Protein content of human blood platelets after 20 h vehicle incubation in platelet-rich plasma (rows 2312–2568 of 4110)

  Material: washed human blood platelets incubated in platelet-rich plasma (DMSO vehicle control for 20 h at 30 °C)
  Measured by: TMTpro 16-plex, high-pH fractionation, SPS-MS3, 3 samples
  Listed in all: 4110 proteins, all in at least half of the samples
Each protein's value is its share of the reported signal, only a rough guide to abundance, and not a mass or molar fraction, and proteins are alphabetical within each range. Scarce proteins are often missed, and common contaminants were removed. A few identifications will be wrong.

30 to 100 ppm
  c-Myc-binding protein (A0A087WV05)
  FGGY_N domain-containing protein (A0A0B4J2A0)
  Testicular tissue protein Li 61 (A0A140VJI7)
  Ral guanine nucleotide dissociation stimulator-like 2 (A0A1U9X8E4)
  Epididymis secretory sperm binding protein (A0A384NKJ3)
  Platelet-derived growth factor subunit B (A0A384NYY3)
  Fumarylacetoacetase (A0A384P5L6)
  Alpha-1B-glycoprotein (A1BG)
  Diacylglycerol kinase (A8K0I1)
  Mitochondrial-processing peptidase subunit beta (A8K1E9)
  cDNA FLJ75002, highly similar to Homo sapiens, neural cell expressed,developmentally down-regulated gene 1 (A8K1Z3)
  Mediator of ErbB2-driven cell motility 1 (A8K3Y8)
  cDNA FLJ76832, highly similar to Homo sapiens mitochondrial ribosomal protein L19 (MRPL19), mRNA (A8K5D5)
  cDNA FLJ75847, highly similar to Homo sapiens G protein-coupled receptor 108 (GPR108), mRNA (A8K7F3)
  cDNA FLJ75187, highly similar to Homo sapiens nap1 P120 (A8K8X0)
  Golgin subfamily A member 5 (A8KAL2)
  ATP-binding cassette sub-family D member 1 (ABCD1)
  BRISC complex subunit Abraxas 2 (ABRAXAS2)
  Arf-GAP with coiled-coil, ANK repeat and PH domain-containing protein 1 (ACAP1)
  Acyl-CoA thioesterase 1 (ACOT1)
  Acyl-coenzyme A thioesterase 13 (ACOT13)
  tRNA-specific adenosine deaminase 2 (ADAT2)
  Acylglycerol kinase, mitochondrial (AGK)
  Allograft inflammatory factor 1 (AIF1)
  Aminoacyl tRNA synthase complex-interacting multifunctional protein 2 (AIMP2)
  Dolichyl-phosphate beta-glucosyltransferase (ALG5)
  Apolipoprotein C-I (APOC1)
  Apolipoprotein E (APOE)
  MICOS complex subunit MIC26 (APOO)
  Rho guanine nucleotide exchange factor 10 (ARHGEF10)
  Arylsulfatase A, isoform CRA_a (ARSA)
  Phospholipid-transporting ATPase (ATP11C)
  ATP synthase F(0) complex subunit e, mitochondrial (ATP5ME)
  V-type proton ATPase subunit F (ATP6V1F)
  ATP synthase mitochondrial F1 complex assembly factor 1 (ATPAF1)
  Ataxin-10 (ATXN10)
  Ataxin-2 (ATXN2)
  Lipid droplet-regulating VLDL assembly factor AUP1 (AUP1)
  cDNA, FLJ79457, highly similar to Insulin-like growth factor-binding proteincomplex acid labile chain (B0AZL7)
  cDNA, FLJ94551 (B2R9T9)
  Nicalin (B2RA56)
  Galactose-1-phosphate uridylyltransferase (B2RAT6)
  cDNA, FLJ96655, highly similar to Homo sapiens stromal membrane-associated protein 1 (SMAP1), mRNA (B2RDK5)
  RBR-type E3 ubiquitin transferase (B3KMG5)
  Tyrosine-protein kinase (B3KPS6)
  Oxysterol-binding protein (B3KU11)
  Exocyst complex component (B4DEZ1)
  cDNA FLJ59194, moderately similar to Dynein light chain 2A, cytoplasmic (B4DFR2)
  Paraoxonase (B4DKM6)
  cDNA FLJ52205, highly similar to Beta-1,4-galactosyltransferase 1 (B4DLB8)
  cDNA FLJ55232, highly similar to Golgi reassembly-stacking protein 2 (B4DNR1)
  cDNA FLJ58827, highly similar to UBX domain-containing protein 2 (B4E240)
  cDNA FLJ61580, highly similar to Calsyntenin-1 (B4E3Q1)
  Brain-derived neurotrophic factor (BDNF)
  BCL2/adenovirus E1B 19 kDa protein-interacting protein 2 (BNIP2)
  Chromobox homolog 3 (HP1 gamma homolog, Drosophila) (CBX3)
  Coiled-coil domain-containing protein 43 (CCDC43)
  PAT complex subunit CCDC47 (CCDC47)
  Girdin (CCDC88A)
  Tetraspanin (CD151)
  Cyclin-dependent kinase 2 (CDK2)
  Cyclin-dependent kinase 5 (CDK5)
  Centrosomal protein of 41 kDa (CEP41)
  Centrosomal protein of 44 kDa (CEP44)
  Charged multivesicular body protein 1b (CHMP1B)
  Charged multivesicular body protein 6 (CHMP6)
  C-type lectin domain family 11 member A (CLEC11A)
  Conserved oligomeric Golgi complex subunit 6 (COG6)
  Conserved oligomeric Golgi complex subunit 8 (COG8)
  Catechol O-methyltransferase domain-containing protein 1 (COMTD1)
  Cytochrome c oxidase subunit 6B1 (COX6B1)
  Protein cereblon (CRBN)
  DDRGK domain-containing protein 1 (DDRGK1)
  Differentially expressed in FDCP 6 homolog (DEF6)
  Density-regulated protein (DENR)
  Dihydroorotate dehydrogenase (quinone), mitochondrial (DHODH)
  ATP-dependent RNA helicase A (DHX9)
  Ferrochelatase (DKFZp686P18130)
  Disks large homolog 1 (DLG1)
  DNAJB1 protein (DNAJB1)
  Aspartyl aminopeptidase (DNPEP)
  Ethylmalonyl-CoA decarboxylase (ECHDC1)
  Protein EFR3 homolog A (EFR3A)
  Epidermal growth factor-like protein 7 (EGFL7)
  Translation initiation factor eIF2B subunit delta (EIF2B4)
  Eukaryotic translation initiation factor 3 subunit K (EIF3K)
  Mitochondrial enolase superfamily member 1 (ENOSF1)
  Ethylmalonic encephalopathy 1 isoform 2 (ETHE1)
  Coagulation factor XIII B chain (F13B)
  Fatty acid-binding protein 5 (FABP5)
  Oxaloacetate tautomerase FAHD1, mitochondrial (FAHD1)
  Peptidyl-prolyl cis-trans isomerase FKBP1A (FKBP1A)
  Uncharacterized protein (FLJ22555)
  Ras-GTPase activating protein SH3 domain-binding protein 2, isoform CRA_b (G3BP2)
  Large ribosomal subunit protein mL64 (GADD45GIP1)
  Guanidinoacetate N-methyltransferase (GAMT)
  Guanylate-binding protein 2 (GBP2)
  ARF GTPase-activating protein GIT2 (GIT2)
  Golgi-associated plant pathogenesis-related protein 1 (GLIPR2)
  Guanine nucleotide-binding protein G(I)/G(S)/G(O) subunit gamma-10 (GNG10)
  Vesicle transport protein GOT1B (GOLT1B)
  Integral membrane protein GPR180 (GPR180)
  Gasdermin-A (GSDMA)
  Sulfotransferase (hCG_1993905)
  Epididymis secretory protein Li 303 (HEL-S-303)
  3-hydroxyisobutyrate dehydrogenase, mitochondrial (HIBADH)
  Heme oxygenase (HMOX2)
  Heterogeneous nuclear ribonucleoproteins A2/B1 (HNRNPA2B1)
  Hermansky-Pudlak syndrome 1, isoform CRA_c (HPS1)
  Estradiol 17-beta-dehydrogenase 11 (HSD17B11)
  Putative heat shock protein HSP 90-beta 4 (HSP90AB4P)
  BRISC and BRCA1-A complex member 1 (HSPC142)
  Huntingtin-interacting protein K (HYPK)
  Interferon-induced 35 kDa protein (IFI35)
  Kinase (IHPK1)
  Elongator complex protein 1 (IKBKAP)
  Protein IMPACT (IMPACT)
  Interferon regulatory factor 3 (IRF3)
  Integrin beta-1-binding protein 1 (ITGB1BP1)
  ITSN1 protein (ITSN1)
  Jupiter microtubule associated homolog 2 (JPT2)
  Tetraspanin (KAI1)
  BTB/POZ domain-containing adapter for CUL3-mediated RhoA degradation protein 3 (KCTD10)
  Uncharacterized protein KIAA0930 (KIAA0930)
  Kinase D-interacting substrate of 220 kDa (KIDINS220)
  Leucine--tRNA ligase, mitochondrial (LARS2)
  LEM domain-containing protein 2 (LEMD2)
  VIP36-like protein (LMAN2L)
  Uncharacterized protein (LOC115098)
  Apolipoprotein(a) (LPA)
  Protein mago nashi homolog (MAGOH)
  MARVEL domain-containing protein 1 (MARVELD1)
  Acyl-coenzyme A thioesterase MBLAC2 (MBLAC2)
  Alpha-1,6-mannosylglycoprotein 6-beta-N-acetylglucosaminyltransferase A (MGAT5)
  Glutathione S-transferase 3, mitochondrial (MGST3)
  MICAL-like protein 2 (MICALL2)
  Ubiquitin carboxyl-terminal hydrolase MINDY-1 (MINDY1)
  Mannosyl-oligosaccharide glucosidase (MOGS)
  Large ribosomal subunit protein bL12m (MRPL12)
  39S ribosomal protein L45, mitochondrial (MRPL45)
  Myocardin-related transcription factor B (MRTFB)
  5-formyltetrahydrofolate cyclo-ligase (MTHFS)
  Maturin (MTURN)
  Metaxin-1 (MTX1)
  Myeloid differentiation primary response protein MyD88 (MYD88)
  NEDD4-binding protein 1 (N4BP1)
  Nuclear receptor coactivator 7, isoform CRA_c (NCOA7)
  NADH-ubiquinone oxidoreductase chain 4 (ND4)
  NADH dehydrogenase [ubiquinone] 1 alpha subcomplex subunit 10, mitochondrial (NDUFA10)
  Complex I subunit B13 (NDUFA5)
  60S ribosomal export protein NMD3 (NMD3)
  Nucleoside diphosphate kinase 3 (NME3)
  5-oxoprolinase (OPLAH)
  Calcium release-activated calcium channel protein 1 (ORAI1)
  Ubiquitinyl hydrolase 1 (OTUD6B)
  Bifunctional 3'-phosphoadenosine 5'-phosphosulfate synthase 1 (PAPSS1)
  Protein mono-ADP-ribosyltransferase PARP14 (PARP14)
  PRKC apoptosis WT1 regulator protein (PAWR)
  28 kDa heat- and acid-stable phosphoprotein (PDAP1)
  Pyridoxal kinase (PDXK)
  HCG2044781 (PEDS1-UBE2V1)
  Epididymis secretory sperm binding protein (PEF1)
  Peroxisomal biogenesis factor 11B, isoform CRA_a (PEX11B)
  Peroxisomal membrane protein PEX14 (PEX14)
  Prefoldin subunit 2 (PFDN2)
  Prefoldin subunit 4 (PFDN4)
  Prefoldin subunit 6 (PFDN6)
  Putative phospholipase B-like 2 (PLBD2)
  Platelet basic protein (PPBP)
  Serine/threonine-protein phosphatase PP1-beta catalytic subunit (PPP1CB)
  Protein phosphatase inhibitor 2 (PPP1R2)
  Serine/threonine-protein phosphatase 6 regulatory subunit 2 (PPP6R2)
  Preimplantation protein 3, isoform CRA_a (PREI3)
  Proteasome subunit beta (PSMB3)
  Pre T-cell antigen receptor alpha (PTCRA)
  Pseudouridine-5'-phosphatase (PUDP)
  Apoptosis-associated speck-like protein containing a CARD (PYCARD)
  Galectin (Q59FR8)
  Rae1 protein homolog (Q5J8M4)
  Complex I-20kD (Q7LD69)
  Ras-related protein Ral-A (RALA)
  RALBP1 (RALBP1)
  Ral GTPase-activating protein subunit beta (RALGAPB)
  Ras GTPase-activating protein nGAP (RASAL2)
  RalBP1-associated Eps domain-containing protein 2 (REPS2)
  RILP-like protein 2 (RILPL2)
  Serine/threonine-protein kinase RIO3 (RIOK3)
  Receptor-interacting serine-threonine kinase 2 isoform 1 (RIPK2)
  GTP-binding protein Rit1 (RIT1)
  Regulator of MON1-CCZ1 complex (RMC1)
  RNA polymerase II-associated protein 3 (RPAP3)
  Ras-related GTP-binding protein A (RRAGA)
  RUS family member 1 (RUSF1)
  RWD domain-containing protein 1 (RWDD1)
  Lysosome membrane protein 2 (SCARB2)
  Sec1 family domain-containing protein 2 (SCFD2)
  Syndecan-4 (SDC4)
  Succinate dehydrogenase cytochrome b560 subunit, mitochondrial (SDHC)
  Protein transport protein Sec23B (SEC23B)
  Septin (SEPTIN11)
  Heparin cofactor 2 (SERPIND1)
  Alpha-2-antiplasmin (SERPINF2)
  Protein Shroom4 (SHROOM4)
  Signal-induced proliferation-associated protein 1 (SIPA1)
  Glucose-6-phosphate exchanger SLC37A1 (SLC37A1)
  Histone-lysine N-methyltransferase SMYD3 (SMYD3)
  Sepiapterin reductase (SPR)
  Sequestosome-1 (SQSTM1)
  SLIT-ROBO Rho GTPase-activating protein 2 (SRGAP2)
  Translocon-associated protein subunit delta (SSR4)
  E3 ubiquitin-protein ligase CHIP (STUB1)
  Syntaxin-8 (STX8)
  Epididymis secretory sperm binding protein (SUMF2)
  Surfeit locus protein 4 (SURF4)
  Synaptojanin-1 (SYNJ1)
  Transgelin-3 (TAGLN3)
  Tubulin folding cofactor E-like (TBCEL)
  TAR DNA-binding protein 43 (TDP43)
  Tudor and KH domain-containing protein (TDRKH)
  Nucleolysin TIAR (TIAL1)
  Mitochondrial import inner membrane translocase subunit Tim13 (TIMM13)
  Metalloproteinase inhibitor 1 (TIMP1)
  Transmembrane and coiled-coil domains protein 2 (TMCC2)
  Testicular tissue protein Li 201 (TMEM115)
  Transmembrane protein 245 (TMEM245)
  Cell cycle control protein 50A (TMEM30A)
  Trinucleotide repeat containing 15, isoform CRA_a (TNRC15)
  TOM1-like protein 1 (TOM1L1)
  Dystonia 1 protein (TOR1A)
  Torsin-1A-interacting protein 1 (TOR1AIP1)
  Quinone oxidoreductase PIG3 (TP53I3)
  TraB domain-containing protein (TRABD)
  Translocating chain-associated membrane protein (TRAM1)
  Triple functional domain protein (TRIO)
  TSC22 domain family protein 4 (TSC22D4)
  Tubulin beta-6 chain (TUBB6)
  Thioredoxin-like protein 4A (TXNL4A)
  Ubiquitin-conjugating enzyme E2 Z (UBE2Z)
  Ubiquitin-like protein 4A (UBL4A)
  UDP-glucose 6-dehydrogenase (UGDH)
  UBAP1-MVB12-associated (UMA)-domain containing protein 1 (UMAD1)
  Cytochrome b-c1 complex subunit Rieske, mitochondrial (UQCRFS1)
  Cytochrome b-c1 complex subunit 6, mitochondrial (UQCRH)
  Hydroxymethylbilane hydrolyase [cyclizing] (UROS)
  USE1-like protein (USE1)
  Ubiquitin specific peptidase 8, isoform CRA_a (USP8)
  Rheumatoid factor D5 light chain (V-kappa-3)
  Vesicle-associated membrane protein 8 (VAMP8)
  Vitamin K epoxide reductase complex subunit 1 (VKORC1)
  Vesicle-fusing ATPase (VPS4A)
  Vacuolar protein sorting-associated protein 52 homolog (VPS52)
  WD repeat-containing protein 13 (WDR13)
  WAS/WASL-interacting protein family member 2 (WIPF2)
  Endoplasmic reticulum membrane adapter protein XK (XK)
  Zinc finger CCCH domain-containing protein 7B (ZC3H7B)
  AN1-type zinc finger protein 1 (ZFAND1)
  Zinc-regulated GTPase metalloprotein activator 1B (ZNG1B)